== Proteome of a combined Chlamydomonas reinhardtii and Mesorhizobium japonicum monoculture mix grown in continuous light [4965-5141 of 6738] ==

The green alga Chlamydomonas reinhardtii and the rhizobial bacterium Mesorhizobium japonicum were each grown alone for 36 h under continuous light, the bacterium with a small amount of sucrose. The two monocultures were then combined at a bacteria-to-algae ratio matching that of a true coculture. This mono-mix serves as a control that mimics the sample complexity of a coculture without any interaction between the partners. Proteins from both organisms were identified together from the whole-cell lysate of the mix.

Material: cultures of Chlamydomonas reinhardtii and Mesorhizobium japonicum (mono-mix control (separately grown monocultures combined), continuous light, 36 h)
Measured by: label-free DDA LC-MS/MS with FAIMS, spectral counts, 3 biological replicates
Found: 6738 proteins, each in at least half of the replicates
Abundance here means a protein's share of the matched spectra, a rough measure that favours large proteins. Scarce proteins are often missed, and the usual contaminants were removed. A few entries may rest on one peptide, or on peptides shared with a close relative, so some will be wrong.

id,protein name,organism,amount (ppm),detected in
CHLRE_03g205697v5,Uncharacterized protein,Chlamydomonas reinhardtii,35,3/3
CHLRE_10g419750v5,Plastid-encoded RNA polymerase subunit alpha,Chlamydomonas reinhardtii,35,3/3
CHLRE_03g151250v5,Uncharacterized protein,Chlamydomonas reinhardtii,35,3/3
CHLRE_17g742000v5,Uncharacterized protein,Chlamydomonas reinhardtii,35,3/3
CHLRE_03g210961v5,Uncharacterized protein,Chlamydomonas reinhardtii,35,3/3
CHLRE_12g546200v5,Peptidase S54 rhomboid domain-containing protein,Chlamydomonas reinhardtii,35,3/3
CHLRE_06g278199v5,Carotenoid oxygenase,Chlamydomonas reinhardtii,35,3/3
CHLRE_11g475350v5,Anamorsin homolog,Chlamydomonas reinhardtii,35,3/3
CHLRE_16g649600v5,Uncharacterized protein,Chlamydomonas reinhardtii,35,3/3
CHLRE_03g185100v5,RING-type domain-containing protein,Chlamydomonas reinhardtii,35,3/3
CHLRE_11g475400v5,MPN domain-containing protein,Chlamydomonas reinhardtii,35,3/3
CHLRE_09g400000v5,DDT domain-containing protein,Chlamydomonas reinhardtii,35,3/3
CHLRE_14g633500v5,UDENN domain-containing protein,Chlamydomonas reinhardtii,35,3/3
CHLRE_12g497500v5,NAD-dependent epimerase/dehydratase domain-containing protein,Chlamydomonas reinhardtii,35,3/3
CHLRE_11g478850v5,Plastid lipid-associated protein/fibrillin conserved domain-containing protein,Chlamydomonas reinhardtii,35,3/3
CHLRE_16g683200v5,Uncharacterized protein,Chlamydomonas reinhardtii,35,3/3
CHLRE_09g393913v5,GTP cyclohydrolase 1,Chlamydomonas reinhardtii,35,3/3
CLPT4,"ATP-dependent Clp protease ATP-binding subunit CLPT4, chloroplastic",Chlamydomonas reinhardtii,35,3/3
CHLRE_11g480950v5,HMG box domain-containing protein,Chlamydomonas reinhardtii,35,3/3
CHLRE_09g387050v5,Carbohydrate kinase PfkB domain-containing protein,Chlamydomonas reinhardtii,35,3/3
WP_010909480.1,nicotinate-nucleotide--dimethylbenzimidazole phosphoribosyltransferase,Mesorhizobium japonicum,35,3/3
CHLRE_12g495500v5,Uncharacterized protein,Chlamydomonas reinhardtii,35,3/3
CHLRE_03g165400v5,Uncharacterized protein,Chlamydomonas reinhardtii,35,3/3
CHLRE_06g263550v5,Peroxiredoxin-like 2A,Chlamydomonas reinhardtii,35,3/3
CHLRE_17g698266v5,Bis(5'-adenosyl)-triphosphatase,Chlamydomonas reinhardtii,35,3/3
CHLRE_03g185750v5,U-box domain-containing protein,Chlamydomonas reinhardtii,35,3/3
CHLRE_16g678213v5,Palmitoyl-protein thioesterase 1,Chlamydomonas reinhardtii,35,3/3
CHLRE_16g695600v5,DnaJ homolog subfamily C member 2,Chlamydomonas reinhardtii,35,3/3
CHLRE_12g522050v5,Peptidase M16 C-terminal domain-containing protein,Chlamydomonas reinhardtii,35,3/3
CHLRE_05g248150v5,Phospholipid/glycerol acyltransferase domain-containing protein,Chlamydomonas reinhardtii,35,3/3
CHLRE_03g196100v5,Uncharacterized protein,Chlamydomonas reinhardtii,35,3/3
CHLRE_03g178450v5,Protein groES,Chlamydomonas reinhardtii,35,3/3
CHLRE_06g252350v5,Uncharacterized protein,Chlamydomonas reinhardtii,35,3/3
CHLRE_16g674200v5,Uncharacterized protein,Chlamydomonas reinhardtii,35,3/3
CHLRE_05g246300v5,Uncharacterized protein,Chlamydomonas reinhardtii,35,3/3
CHLRE_10g437050v5,ATP synthase mitochondrial F1 complex assembly factor 1,Chlamydomonas reinhardtii,35,3/3
CHLRE_17g703750v5,Uncharacterized protein,Chlamydomonas reinhardtii,35,3/3
CHLRE_06g251900v5,Membrane insertase YidC/Oxa/ALB C-terminal domain-containing protein,Chlamydomonas reinhardtii,35,3/3
CHLRE_16g667750v5,Uncharacterized protein,Chlamydomonas reinhardtii,35,3/3
CHLRE_10g438650v5,adenylate kinase,Chlamydomonas reinhardtii,35,3/3
CHLRE_05g239100v5,tetrahydrofolate synthase,Chlamydomonas reinhardtii,35,3/3
CHLRE_06g254350v5,Uncharacterized protein,Chlamydomonas reinhardtii,35,3/3
CHLRE_10g459400v5,Uncharacterized protein,Chlamydomonas reinhardtii,35,3/3
CHLRE_12g497650v5,Thymocyte nuclear protein 1,Chlamydomonas reinhardtii,35,3/3
CHLRE_17g705100v5,Uncharacterized protein,Chlamydomonas reinhardtii,35,3/3
CHLRE_17g712850v5,Thioredoxin domain-containing protein,Chlamydomonas reinhardtii,35,3/3
CHLRE_06g257450v5,V-type proton ATPase proteolipid subunit,Chlamydomonas reinhardtii,35,3/3
CHLRE_06g261026v5,PDZ domain-containing protein,Chlamydomonas reinhardtii,35,3/3
CHLRE_06g262800v5,PHD-type domain-containing protein,Chlamydomonas reinhardtii,35,3/3
CHLRE_07g323500v5,Nucleotide exchange factor Fes1 domain-containing protein,Chlamydomonas reinhardtii,35,3/3
CHLRE_02g145450v5,Uncharacterized protein,Chlamydomonas reinhardtii,35,3/3
CHLRE_01g041450v5,PPM-type phosphatase domain-containing protein,Chlamydomonas reinhardtii,35,3/3
CHLRE_06g298700v5,Uncharacterized protein,Chlamydomonas reinhardtii,35,3/3
CHLRE_13g572650v5,Uncharacterized protein,Chlamydomonas reinhardtii,35,3/3
CHLRE_07g327000v5,CCZ1/INTU/HSP4 first Longin domain-containing protein,Chlamydomonas reinhardtii,35,3/3
CHLRE_13g572050v5,Uncharacterized protein,Chlamydomonas reinhardtii,35,3/3
CHLRE_01g031700v5,Methyltransferase FkbM domain-containing protein,Chlamydomonas reinhardtii,35,3/3
CHLRE_13g607000v5,Peptidase M20 dimerisation domain-containing protein,Chlamydomonas reinhardtii,35,3/3
CHLRE_07g332851v5,Selenoprotein F/M domain-containing protein,Chlamydomonas reinhardtii,35,3/3
CHLRE_01g037150v5,CBS domain-containing protein,Chlamydomonas reinhardtii,35,3/3
WP_080511766.1,M48 family metallopeptidase,Mesorhizobium japonicum,35,3/3
WP_010912956.1,sugar ABC transporter permease,Mesorhizobium japonicum,35,3/3
CHLRE_08g382950v5,Uncharacterized protein,Chlamydomonas reinhardtii,35,3/3
hisE,Phosphoribosyl-ATP pyrophosphatase,Mesorhizobium japonicum,35,3/3
WP_010912707.1,hydantoinase B/oxoprolinase family protein,Mesorhizobium japonicum,35,3/3
CHLRE_07g354200v5,glyceraldehyde-3-phosphate dehydrogenase (NADP(+)) (phosphorylating),Chlamydomonas reinhardtii,35,3/3
CHLRE_13g563600v5,Ubiquitin-like domain-containing protein,Chlamydomonas reinhardtii,35,3/3
CHLRE_06g305650v5,Rieske domain-containing protein,Chlamydomonas reinhardtii,35,3/3
CHLRE_01g023050v5,PUB domain-containing protein,Chlamydomonas reinhardtii,35,3/3
CHLRE_07g315100v5,Thioredoxin domain-containing protein,Chlamydomonas reinhardtii,35,3/3
pyrD,Dihydroorotate dehydrogenase (quinone),Mesorhizobium japonicum,35,3/3
WP_010915519.1,TIGR01244 family sulfur transferase,Mesorhizobium japonicum,35,3/3
CHLRE_13g588850v5,O-fucosyltransferase family protein,Chlamydomonas reinhardtii,35,3/3
CHLRE_07g313250v5,ABC transporter domain-containing protein,Chlamydomonas reinhardtii,35,3/3
CHLRE_01g013801v5,Tocopherol cyclase,Chlamydomonas reinhardtii,35,3/3
CHLRE_13g589700v5,Uncharacterized protein,Chlamydomonas reinhardtii,35,3/3
CHLRE_01g018900v5,RING-type domain-containing protein,Chlamydomonas reinhardtii,35,3/3
CHLRE_13g604200v5,Uncharacterized protein,Chlamydomonas reinhardtii,35,3/3
CHLRE_07g320600v5,Uncharacterized protein,Chlamydomonas reinhardtii,35,3/3
CHLRE_07g319320v5,Tryptophan synthase beta chain-like PALP domain-containing protein,Chlamydomonas reinhardtii,35,3/3
ribH1,"6,7-dimethyl-8-ribityllumazine synthase 1",Mesorhizobium japonicum,35,3/3
WP_010915632.1,aminoglycoside phosphotransferase family protein,Mesorhizobium japonicum,35,3/3
WP_010916127.1,ferritin-like domain-containing protein,Mesorhizobium japonicum,35,3/3
WP_044547800.1,GDYXXLXY domain-containing protein,Mesorhizobium japonicum,35,3/3
CHLRE_07g319550v5,FIST C-domain domain-containing protein,Chlamydomonas reinhardtii,35,3/3
WP_044547994.1,sigma-70 family RNA polymerase sigma factor,Mesorhizobium japonicum,35,3/3
CHLRE_01g052300v5,E2F/DP family winged-helix DNA-binding domain-containing protein,Chlamydomonas reinhardtii,35,3/3
CHLRE_04g225200v5,Uncharacterized protein,Chlamydomonas reinhardtii,35,3/3
CHLRE_02g097000v5,dihydropyrimidinase,Chlamydomonas reinhardtii,35,3/3
CHLRE_06g282950v5,Golgi to ER traffic protein 4,Chlamydomonas reinhardtii,35,3/3
CHLRE_14g632501v5,SGNH hydrolase-type esterase domain-containing protein,Chlamydomonas reinhardtii,35,3/3
CHLRE_02g095081v5,Uncharacterized protein,Chlamydomonas reinhardtii,35,3/3
CHLRE_06g288850v5,Plastid lipid-associated protein/fibrillin conserved domain-containing protein,Chlamydomonas reinhardtii,35,3/3
CHLRE_06g286550v5,Bax inhibitor-1/YccA family protein,Chlamydomonas reinhardtii,35,3/3
CHLRE_06g284500v5,Uncharacterized protein,Chlamydomonas reinhardtii,35,3/3
WP_010909887.1,protein-L-isoaspartate(D-aspartate) O-methyltransferase,Mesorhizobium japonicum,35,3/3
CHLRE_02g081176v5,tRNA/rRNA methyltransferase SpoU type domain-containing protein,Chlamydomonas reinhardtii,35,3/3
CHLRE_08g376150v5,Diphthamide biosynthesis protein 2,Chlamydomonas reinhardtii,35,3/3
WP_010912530.1,phosphatidylglycerol lysyltransferase domain-containing protein,Mesorhizobium japonicum,35,3/3
CHLRE_02g089850v5,FACT complex subunit SSRP1,Chlamydomonas reinhardtii,35,3/3
CHLRE_06g281150v5,Uncharacterized protein,Chlamydomonas reinhardtii,35,3/3
WP_010912536.1,response regulator transcription factor,Mesorhizobium japonicum,35,3/3
CHLRE_12g558150v5,Uncharacterized protein,Chlamydomonas reinhardtii,35,3/3
CHLRE_11g481104v5,Protein kinase domain-containing protein,Chlamydomonas reinhardtii,35,3/3
CHLRE_17g744547v5,Uncharacterized protein,Chlamydomonas reinhardtii,35,3/3
CHLRE_10g441850v5,Uncharacterized protein,Chlamydomonas reinhardtii,35,3/3
CHLRE_02g143667v5,Plastid lipid-associated protein/fibrillin conserved domain-containing protein,Chlamydomonas reinhardtii,35,3/3
CHLRE_01g000150v5,Zinc-nutrition responsive transporter,Chlamydomonas reinhardtii,35,3/3
CHLRE_10g423550v5,Aromatic amino acid beta-eliminating lyase/threonine aldolase domain-containing protein,Chlamydomonas reinhardtii,35,3/3
CHLRE_12g556911v5,Mre11 DNA-binding domain-containing protein,Chlamydomonas reinhardtii,35,3/3
CHLRE_01g028900v5,Sulfotransferase,Chlamydomonas reinhardtii,35,3/3
WP_044548326.1,ABC transporter substrate-binding protein,Mesorhizobium japonicum,35,3/3
CHLRE_01g027500v5,B30.2/SPRY domain-containing protein,Chlamydomonas reinhardtii,35,3/3
CHLRE_04g221000v5,protein-S-isoprenylcysteine alpha-carbonyl methylesterase,Chlamydomonas reinhardtii,35,3/3
CHLRE_09g401100v5,TLC domain-containing protein,Chlamydomonas reinhardtii,35,3/3
CHLRE_10g444450v5,WW domain-containing protein,Chlamydomonas reinhardtii,35,3/3
CHLRE_02g112400v5,GH18 domain-containing protein,Chlamydomonas reinhardtii,35,3/3
CHLRE_02g115950v5,GH16 domain-containing protein,Chlamydomonas reinhardtii,35,3/3
CHLRE_16g687950v5,Electron transfer flavoprotein subunit alpha,Chlamydomonas reinhardtii,35,3/3
CHLRE_16g679781v5,SET domain-containing protein,Chlamydomonas reinhardtii,35,3/3
CHLRE_16g678600v5,Glycosyltransferase 61 catalytic domain-containing protein,Chlamydomonas reinhardtii,35,3/3
CHLRE_17g743547v5,ABC transporter domain-containing protein,Chlamydomonas reinhardtii,35,3/3
CHLRE_17g730650v5,VASt domain-containing protein,Chlamydomonas reinhardtii,35,3/3
CHLRE_02g144251v5,Nucleotide-diphospho-sugar transferase domain-containing protein,Chlamydomonas reinhardtii,35,3/3
CHLRE_12g520150v5,RNA helicase,Chlamydomonas reinhardtii,35,3/3
CHLRE_16g677877v5,phytol kinase,Chlamydomonas reinhardtii,35,3/3
CHLRE_10g432200v5,S1 motif domain-containing protein,Chlamydomonas reinhardtii,35,3/3
CHLRE_13g561850v5,Carbohydrate kinase PfkB domain-containing protein,Chlamydomonas reinhardtii,35,3/3
CHLRE_03g163200v5,NF-X1-type domain-containing protein,Chlamydomonas reinhardtii,35,3/3
CHLRE_06g305200v5,C2H2-type domain-containing protein,Chlamydomonas reinhardtii,35,3/3
CHLRE_08g358552v5,Uncharacterized protein,Chlamydomonas reinhardtii,35,3/3
CHLRE_17g703200v5,CRAL-TRIO domain-containing protein,Chlamydomonas reinhardtii,35,3/3
CHLRE_12g560550v5,"Methionyl-tRNA formyltransferase, mitochondrial",Chlamydomonas reinhardtii,35,3/3
Mut11,Protein Mut11,Chlamydomonas reinhardtii,35,3/3
CHLRE_06g256200v5,histone acetyltransferase,Chlamydomonas reinhardtii,35,3/3
CHLRE_13g607500v5,SAP domain-containing protein,Chlamydomonas reinhardtii,35,3/3
CHLRE_08g374000v5,Uncharacterized protein,Chlamydomonas reinhardtii,35,3/3
CHLRE_06g278173v5,RAP domain-containing protein,Chlamydomonas reinhardtii,35,3/3
CHLRE_06g278157v5,ADP-ribosylhydrolase ARH3,Chlamydomonas reinhardtii,35,3/3
CHLRE_08g370500v5,gamma-glutamylcyclotransferase,Chlamydomonas reinhardtii,35,3/3
WP_044550560.1,bifunctional proline dehydrogenase/L-glutamate gamma-semialdehyde dehydrogenase PutA,Mesorhizobium japonicum,35,3/3
WP_010913092.1,glycosyltransferase,Mesorhizobium japonicum,35,3/3
CHLRE_01g056331v5,DJ-1/PfpI domain-containing protein,Chlamydomonas reinhardtii,35,3/3
CHLRE_16g693600v5,Hydroxyproline-rich cell wall protein,Chlamydomonas reinhardtii,35,2/3
CHLRE_12g558550v5,AB hydrolase-1 domain-containing protein,Chlamydomonas reinhardtii,35,2/3
CHLRE_12g494550v5,RRM domain-containing protein,Chlamydomonas reinhardtii,35,2/3
SULP1,"Sulfate permease 1, chloroplastic",Chlamydomonas reinhardtii,35,2/3
CHLRE_13g571200v5,histidine kinase,Chlamydomonas reinhardtii,35,2/3
WP_010909974.1,acetylornithine deacetylase/succinyl-diaminopimelate desuccinylase family protein,Mesorhizobium japonicum,35,2/3
CHLRE_16g678400v5,Uncharacterized protein,Chlamydomonas reinhardtii,35,2/3
CHLRE_10g440600v5,Uncharacterized protein,Chlamydomonas reinhardtii,35,2/3
WP_080512034.1,dienelactone hydrolase family protein,Mesorhizobium japonicum,35,3/3
WP_044550261.1,VOC family protein,Mesorhizobium japonicum,35,3/3
CHLRE_09g398550v5,AAA+ ATPase domain-containing protein,Chlamydomonas reinhardtii,35,3/3
WP_080511884.1,peptide-methionine (S)-S-oxide reductase MsrA,Mesorhizobium japonicum,35,3/3
WP_044552154.1,phosphodiesterase,Mesorhizobium japonicum,35,3/3
CHLRE_09g409150v5,Mitochondrial ubiquinol-cytochrome c oxidoreductase subunit 10,Chlamydomonas reinhardtii,35,3/3
WP_010913747.1,ABC transporter ATP-binding protein,Mesorhizobium japonicum,35,3/3
WP_010915810.1,hypothetical protein,Mesorhizobium japonicum,35,3/3
WP_010913487.1,tyrosine-type recombinase/integrase,Mesorhizobium japonicum,35,3/3
WP_010913017.1,membrane protein,Mesorhizobium japonicum,35,3/3
uvrC,UvrABC system protein C,Mesorhizobium japonicum,35,3/3
WP_010914412.1,16S rRNA (uracil(1498)-N(3))-methyltransferase,Mesorhizobium japonicum,35,3/3
WP_044548284.1,hypothetical protein,Mesorhizobium japonicum,35,3/3
WP_044548305.1,DUF3445 domain-containing protein,Mesorhizobium japonicum,35,3/3
WP_044550663.1,alpha/beta hydrolase,Mesorhizobium japonicum,35,3/3
WP_010912446.1,amidohydrolase/deacetylase family metallohydrolase,Mesorhizobium japonicum,35,3/3
WP_010914652.1,ABC transporter substrate-binding protein,Mesorhizobium japonicum,35,3/3
WP_010914780.1,ABC transporter ATP-binding protein,Mesorhizobium japonicum,35,3/3
CHLRE_13g584950v5,Uncharacterized protein,Chlamydomonas reinhardtii,35,3/3
CHLRE_07g336600v5,"alpha-1,2-Mannosidase",Chlamydomonas reinhardtii,35,3/3
CHLRE_07g348850v5,Uncharacterized protein,Chlamydomonas reinhardtii,35,3/3
CHLRE_12g552750v5,Uncharacterized protein,Chlamydomonas reinhardtii,35,3/3
CHLRE_01g035800v5,Uncharacterized protein,Chlamydomonas reinhardtii,35,3/3
CHLRE_08g358555v5,Histone deacetylase domain-containing protein,Chlamydomonas reinhardtii,35,3/3
CHLRE_01g039150v5,Protein TIC 20,Chlamydomonas reinhardtii,35,3/3
CHLRE_09g400367v5,Uncharacterized protein,Chlamydomonas reinhardtii,35,3/3